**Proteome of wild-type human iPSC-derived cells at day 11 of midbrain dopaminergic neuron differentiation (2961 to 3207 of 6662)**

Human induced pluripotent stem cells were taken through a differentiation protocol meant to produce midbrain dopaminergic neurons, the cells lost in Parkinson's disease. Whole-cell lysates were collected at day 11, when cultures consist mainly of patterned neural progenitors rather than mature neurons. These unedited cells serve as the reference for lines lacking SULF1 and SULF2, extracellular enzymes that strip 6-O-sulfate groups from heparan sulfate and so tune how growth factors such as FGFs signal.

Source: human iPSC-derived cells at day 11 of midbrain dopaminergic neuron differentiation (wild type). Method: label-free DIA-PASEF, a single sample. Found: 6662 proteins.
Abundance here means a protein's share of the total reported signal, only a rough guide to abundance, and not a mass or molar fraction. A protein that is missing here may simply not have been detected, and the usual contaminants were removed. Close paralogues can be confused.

7-methylguanosine phosphate-specific 5'-nucleotidase (NT5C3B)  52 ppm
Epiplakin (EPPK1)  52 ppm
MOB-like protein phocein (MOB4)  52 ppm
High mobility group protein HMGI-C (HMGA2)  52 ppm
tRNA (guanine(26)-N(2))-dimethyltransferase (TRMT1)  52 ppm
Serine hydrolase RBBP9 (RBBP9)  52 ppm
SHC-transforming protein 1 (SHC1)  52 ppm
THO complex subunit 6 (THOC6)  52 ppm
Neuronal-specific septin-3 (SEPTIN3)  52 ppm
TBC1 domain family member 15 (TBC1D15)  52 ppm
Testis-expressed protein 10 (TEX10)  52 ppm
Tyrosine-protein phosphatase non-receptor type 13 (PTPN13)  51 ppm
Lipid droplet-associated hydrolase (LDAH)  51 ppm
Nucleus accumbens-associated protein 1 (NACC1)  51 ppm
Proto-oncogene c-Rel (REL)  51 ppm
7SK snRNA methylphosphate capping enzyme (MEPCE)  51 ppm
Obscurin-like protein 1 (OBSL1)  51 ppm
Dephospho-CoA kinase domain-containing protein (DCAKD)  51 ppm
Kelch-like protein 36 (KLHL36)  51 ppm
Zinc finger CCCH domain-containing protein 18 (ZC3H18)  51 ppm
CCR4-NOT transcription complex subunit 9 (CNOT9)  51 ppm
Probable ATP-dependent RNA helicase DDX52 (DDX52)  51 ppm
Mitotic spindle assembly checkpoint protein MAD2B (MAD2L2)  51 ppm
Integrin-linked kinase-associated serine/threonine phosphatase 2C (ILKAP)  51 ppm
Dual specificity protein phosphatase 3 (DUSP3)  51 ppm
T-complex protein 11-like protein 1 (TCP11L1)  51 ppm
(E3-independent) E2 ubiquitin-conjugating enzyme (UBE2O)  51 ppm
Glycogen synthase kinase-3 beta (GSK3B)  51 ppm
General transcription factor IIE subunit 1 (GTF2E1)  51 ppm
Solute carrier family 67 member A1 (SLC67A1)  51 ppm
Transmembrane protein 230 (TMEM230)  51 ppm
Dipeptidyl peptidase 2 (DPP7)  51 ppm
SPARC (SPARC)  51 ppm
Transcription elongation factor SPT4 (SUPT4H1)  51 ppm
Sortilin-related receptor (SORL1)  51 ppm
Plasma membrane calcium-transporting ATPase 4 (ATP2B4)  51 ppm
Collagen alpha-1(VI) chain (COL6A1)  51 ppm
Microtubule cross-linking factor 1 (MTCL1)  51 ppm
Cyclin-L1 (CCNL1)  51 ppm
SCY1-like protein 2 (SCYL2)  51 ppm
Synaptojanin-2-binding protein (SYNJ2BP)  51 ppm
Nucleoporin NUP35 (NUP35)  51 ppm
Probable cytosolic iron-sulfur protein assembly protein CIAO1 (CIAO1)  51 ppm
Rabenosyn-5 (RBSN)  51 ppm
Large ribosomal subunit protein bL27m (MRPL27)  51 ppm
Mesoderm induction early response protein 1 (MIER1)  51 ppm
Signal transducer and activator of transcription 5B (STAT5B)  51 ppm
Protein arginine N-methyltransferase 9 (PRMT9)  51 ppm
Teneurin-4 (TENM4)  51 ppm
Ubiquitin-associated domain-containing protein 2 (UBAC2)  51 ppm
Mitochondrial ubiquitin ligase activator of NFKB 1 (MUL1)  51 ppm
E3 ubiquitin-protein ligase BRE1B (RNF40)  51 ppm
AT-rich interactive domain-containing protein 3A (ARID3A)  51 ppm
Hyaluronan and proteoglycan link protein 3 (HAPLN3)  51 ppm
Cilia- and flagella-associated protein 36 (CFAP36)  51 ppm
Telomere-associated protein RIF1 (RIF1)  51 ppm
THO complex subunit 7 (THOC7)  50 ppm
Alpha-internexin (INA)  50 ppm
WD repeat-containing protein 75 (WDR75)  50 ppm
Secretory carrier-associated membrane protein 2 (SCAMP2)  50 ppm
Rab-like protein 2B (RABL2B)  50 ppm
SWI/SNF-related matrix-associated actin-dependent regulator of chromatin subfamily B member 1 (SMARCB1)  50 ppm
Chromodomain-helicase-DNA-binding protein 8 (CHD8)  50 ppm
Serine/arginine-rich splicing factor 4 (SRSF4)  50 ppm
Zinc finger CCHC domain-containing protein 8 (ZCCHC8)  50 ppm
Rhophilin-2 (RHPN2)  50 ppm
TGF-beta-activated kinase 1 and MAP3K7-binding protein 1 (TAB1)  50 ppm
Dynein light chain Tctex-type 1 (DYNLT1)  50 ppm
Ribosyldihydronicotinamide dehydrogenase [quinone] (NQO2)  50 ppm
mRNA-decapping enzyme 1A (DCP1A)  50 ppm
Mannose-1-phosphate guanylyltransferase catalytic subunit beta (GMPPB)  50 ppm
Complex III assembly factor LYRM7 (LYRM7)  50 ppm
Thioredoxin-like protein 4A (TXNL4A)  50 ppm
EKC/KEOPS complex subunit TP53RK (TP53RK)  50 ppm
TELO2-interacting protein 1 homolog (TTI1)  50 ppm
Folliculin (FLCN)  50 ppm
Tetratricopeptide repeat protein 38 (TTC38)  50 ppm
Zinc finger CCCH-type antiviral protein 1 (ZC3HAV1)  50 ppm
Delta(14)-sterol reductase TM7SF2 (TM7SF2)  50 ppm
Fatty acid-binding protein, brain (FABP7)  50 ppm
Ubiquitin-conjugating enzyme E2 G1 (UBE2G1)  50 ppm
Protein lin-7 homolog A (LIN7A)  50 ppm
Sister chromatid cohesion protein PDS5 homolog B (PDS5B)  50 ppm
PSME3-interacting protein (PSME3IP1)  50 ppm
ATP-dependent RNA helicase DDX24 (DDX24)  50 ppm
Progesterone-induced-blocking factor 1 (PIBF1)  50 ppm
DCN1-like protein 1 (DCUN1D1)  50 ppm
Leucine-rich repeat and WD repeat-containing protein 1 (LRWD1)  50 ppm
Constitutive coactivator of peroxisome proliferator-activated receptor gamma (FAM120B)  50 ppm
Prolyl endopeptidase-like (PREPL)  50 ppm
Tuberin (TSC2)  50 ppm
Spermatogenesis-associated serine-rich protein 2 (SPATS2)  50 ppm
Nuclear pore complex protein Nup160 (NUP160)  50 ppm
tRNA (guanine(6)-N(2))-methyltransferase THUMP3 (THUMPD3)  50 ppm
Peptidyl-prolyl cis-trans isomerase NIMA-interacting 4 (PIN4)  50 ppm
Cartilage-associated protein (CRTAP)  50 ppm
Kinesin-like protein KIF2C (KIF2C)  50 ppm
V-type proton ATPase subunit B, kidney isoform (ATP6V1B1)  50 ppm
LEM domain-containing protein 2 (LEMD2)  50 ppm
NPC intracellular cholesterol transporter 1 (NPC1)  50 ppm
Kinetochore protein NDC80 homolog (NDC80)  50 ppm
Translation initiation factor eIF2 assembly protein (CDC123)  50 ppm
DNA replication complex GINS protein SLD5 (GINS4)  49 ppm
Integrator complex subunit 3 (INTS3)  49 ppm
Lysine-specific demethylase 3A (KDM3A)  49 ppm
Phosphatidate cytidylyltransferase, mitochondrial (TAMM41)  49 ppm
CAP-Gly domain-containing linker protein 2 (CLIP2)  49 ppm
Neutral amino acid transporter B(0) (SLC1A5)  49 ppm
ADP-ribosylation factor-like protein 1 (ARL1)  49 ppm
Heme oxygenase 2 (HMOX2)  49 ppm
Axin interactor, dorsalization-associated protein (AIDA)  49 ppm
SAFB-like transcription modulator (SLTM)  49 ppm
Retrotransposon Gag-like protein 8C (RTL8C)  49 ppm
Elongation factor Ts, mitochondrial (TSFM)  49 ppm
Hydroxysteroid dehydrogenase-like protein 2 (HSDL2)  49 ppm
EH domain-containing protein 1 (EHD1)  49 ppm
Guanine nucleotide-binding protein subunit alpha-11 (GNA11)  49 ppm
Cleavage stimulation factor subunit 2 tau variant (CSTF2T)  49 ppm
FAD-dependent oxidoreductase domain-containing protein 1 (FOXRED1)  49 ppm
Transmembrane emp24 domain-containing protein 3 (TMED3)  49 ppm
Serine/threonine-protein kinase PRP4 homolog (PRP4K)  49 ppm
Extracellular sulfatase Sulf-2 (SULF2)  49 ppm
Scavenger receptor class B member 1 (SCARB1)  49 ppm
Calsyntenin-1 (CLSTN1)  49 ppm
G2/mitotic-specific cyclin-B2 (CCNB2)  49 ppm
Leucine-rich repeat flightless-interacting protein 2 (LRRFIP2)  49 ppm
Metaxin-1 (MTX1)  49 ppm
DNA-directed RNA polymerase I subunit RPA1 (POLR1A)  49 ppm
Mothers against decapentaplegic homolog 2 (SMAD2)  49 ppm
Pre-B-cell leukemia transcription factor-interacting protein 1 (PBXIP1)  49 ppm
LIM domain-containing protein 1 (LIMD1)  49 ppm
Syntaxin-4 (STX4)  49 ppm
Cleavage and polyadenylation specificity factor subunit 1 (CPSF1)  49 ppm
Polypeptide N-acetylgalactosaminyltransferase 2 (GALNT2)  49 ppm
E3 ubiquitin-protein ligase RING2 (RNF2)  49 ppm
3'-5' exoribonuclease 1 (ERI1)  49 ppm
Retrotransposon-derived protein PEG10 (PEG10)  49 ppm
Ankyrin repeat and MYND domain-containing protein 2 (ANKMY2)  49 ppm
N-acetyl-D-glucosamine kinase (NAGK)  49 ppm
D-2-hydroxyglutarate dehydrogenase, mitochondrial (D2HGDH)  49 ppm
Actin-histidine N-methyltransferase (SETD3)  49 ppm
Holliday junction recognition protein (HJURP)  48 ppm
Breast cancer metastasis-suppressor 1-like protein (BRMS1L)  48 ppm
Zinc finger CCHC domain-containing protein 3 (ZCCHC3)  48 ppm
Oxysterol-binding protein-related protein 3 (OSBPL3)  48 ppm
Endoplasmic reticulum-Golgi intermediate compartment protein 1 (ERGIC1)  48 ppm
PDZ domain-containing protein 11 (PDZD11)  48 ppm
Bifunctional UDP-N-acetylglucosamine 2-epimerase/N-acetylmannosamine kinase (GNE)  48 ppm
Rabankyrin-5 (ANKFY1)  48 ppm
Choline-phosphate cytidylyltransferase A (PCYT1A)  48 ppm
Zinc finger CCCH domain-containing protein 11A (ZC3H11A)  48 ppm
Guanine nucleotide exchange factor C9orf72 (C9orf72)  48 ppm
Beta-1,4-glucuronyltransferase 1 (B4GAT1)  48 ppm
2-oxoisovalerate dehydrogenase subunit beta, mitochondrial (BCKDHB)  48 ppm
Glycogen phosphorylase, muscle form (PYGM)  48 ppm
N-alpha-acetyltransferase 35, NatC auxiliary subunit (NAA35)  48 ppm
Immunity-related GTPase family Q protein (IRGQ)  48 ppm
Lysocardiolipin acyltransferase 1 (LCLAT1)  48 ppm
NLR family member X1 (NLRX1)  48 ppm
Centrosomal protein of 78 kDa (CEP78)  48 ppm
Acyl-coenzyme A thioesterase MBLAC2 (MBLAC2)  48 ppm
Neurogenic locus notch homolog protein 2 (NOTCH2)  48 ppm
Pleiotropic regulator 1 (PLRG1)  48 ppm
Proteasome assembly chaperone 4 (PSMG4)  48 ppm
Transcription factor RFX3 (RFX3)  48 ppm
Arfaptin-1 (ARFIP1)  48 ppm
Arf-GAP with GTPase, ANK repeat and PH domain-containing protein 3 (AGAP3)  48 ppm
TRIO and F-actin-binding protein (TRIOBP)  48 ppm
Arpin (ARPIN)  48 ppm
Pseudouridylate synthase 1 homolog (PUS1)  48 ppm
Nuclear receptor-binding protein (NRBP1)  48 ppm
Protein Spindly (SPDL1)  48 ppm
Protein BUD31 homolog (BUD31)  48 ppm
Zinc finger protein 106 (ZNF106)  48 ppm
Trafficking protein particle complex subunit 1 (TRAPPC1)  48 ppm
Cohesin subunit SA-2 (STAG2)  48 ppm
Protein Mis18-alpha (MIS18A)  48 ppm
Trimeric intracellular cation channel type B (TMEM38B)  48 ppm
UBX domain-containing protein 7 (UBXN7)  48 ppm
Erbin (ERBIN)  48 ppm
Spartin (SPART)  48 ppm
Calcium/calmodulin-dependent protein kinase type II subunit gamma (CAMK2G)  48 ppm
NADH dehydrogenase [ubiquinone] 1 alpha subcomplex subunit 8 (NDUFA8)  47 ppm
Latexin (LXN)  47 ppm
Zinc finger C3HC-type protein 1 (ZC3HC1)  47 ppm
Guanidinoacetate N-methyltransferase (GAMT)  47 ppm
E3 ubiquitin-protein ligase TRIP12 (TRIP12)  47 ppm
Sperm-associated antigen 7 (SPAG7)  47 ppm
Fatty acid-binding protein, heart (FABP3)  47 ppm
TBC domain-containing protein kinase-like protein (TBCK)  47 ppm
Protein GREB1 (GREB1)  47 ppm
High mobility group protein 20A (HMG20A)  47 ppm
Transcriptional regulator QRICH1 (QRICH1)  47 ppm
Cell division cycle-associated 7-like protein (CDCA7L)  47 ppm
Protein pelota homolog (PELO)  47 ppm
Protein tyrosine phosphatase type IVA 2 (PTP4A2)  47 ppm
Low-density lipoprotein receptor (LDLR)  47 ppm
Zinc finger protein 185 (ZNF185)  47 ppm
m7GpppX diphosphatase (DCPS)  47 ppm
Pogo transposable element with ZNF domain (POGZ)  47 ppm
Zinc finger CCCH domain-containing protein 8 (ZC3H8)  47 ppm
MICOS complex subunit MIC26 (APOO)  47 ppm
NF-kappa-B inhibitor-interacting Ras-like protein 2 (NKIRAS2)  47 ppm
Endoplasmic reticulum-Golgi intermediate compartment protein 2 (ERGIC2)  47 ppm
DNA polymerase alpha catalytic subunit (POLA1)  47 ppm
Phosphomannomutase 2 (PMM2)  47 ppm
Ubiquitin conjugation factor E4 B (UBE4B)  47 ppm
Ubiquitin-conjugating enzyme E2 T (UBE2T)  47 ppm
Protein PALS1 (PALS1)  47 ppm
Lysine-specific demethylase 3B (KDM3B)  47 ppm
Matrix metalloproteinase-15 (MMP15)  47 ppm
Ubiquitin-like modifier-activating enzyme 5 (UBA5)  47 ppm
72 kDa type IV collagenase (MMP2)  47 ppm
Acyl-CoA dehydrogenase family member 11 (ACAD11)  47 ppm
ARL14 effector protein (ARL14EP)  47 ppm
GDP-fucose protein O-fucosyltransferase 2 (POFUT2)  47 ppm
Aladin (AAAS)  47 ppm
Negative elongation factor B (NELFB)  47 ppm
Kinesin-like protein KIF1B (KIF1B)  47 ppm
N-alpha-acetyltransferase 25, NatB auxiliary subunit (NAA25)  47 ppm
Histone acetyltransferase KAT8 (KAT8)  47 ppm
Large ribosomal subunit protein mL39 (MRPL39)  47 ppm
Ras-related protein Rab-4A (RAB4A)  47 ppm
Mitochondrial inner membrane m-AAA protease component paraplegin (SPG7)  47 ppm
Inactive C-alpha-formylglycine-generating enzyme 2 (SUMF2)  47 ppm
Ubiquitin carboxyl-terminal hydrolase 46 (USP46)  47 ppm
Stromal cell-derived factor 2 (SDF2)  47 ppm
Poly(A) polymerase alpha (PAPOLA)  47 ppm
Metastasis-associated protein MTA3 (MTA3)  47 ppm
Integrator complex subunit 11 (INTS11)  47 ppm
tRNA (cytidine(32)/guanosine(34)-2'-O)-methyltransferase (FTSJ1)  47 ppm
TNF receptor-associated factor 2 (TRAF2)  46 ppm
Uncharacterized protein C1orf50 (C1orf50)  46 ppm
EEF1A lysine methyltransferase 1 (EEF1AKMT1)  46 ppm
Integrin alpha-V (ITGAV)  46 ppm
ATP-dependent RNA helicase SUPV3L1, mitochondrial (SUPV3L1)  46 ppm
GTPase KRas (KRAS)  46 ppm
Zinc finger protein 627 (ZNF627)  46 ppm
Fructosamine-3-kinase (FN3K)  46 ppm
Segment polarity protein dishevelled homolog DVL-2 (DVL2)  46 ppm
3-keto-steroid reductase/17-beta-hydroxysteroid dehydrogenase 7 (HSD17B7)  46 ppm
Zinc finger protein 512 (ZNF512)  46 ppm
Probable ATP-dependent RNA helicase DDX49 (DDX49)  46 ppm
Kinesin-like protein KIF15 (KIF15)  46 ppm
Glutaryl-CoA dehydrogenase, mitochondrial (GCDH)  46 ppm
Serine/threonine-protein kinase TAO1 (TAOK1)  46 ppm
Transferrin receptor protein 1 (TFRC)  46 ppm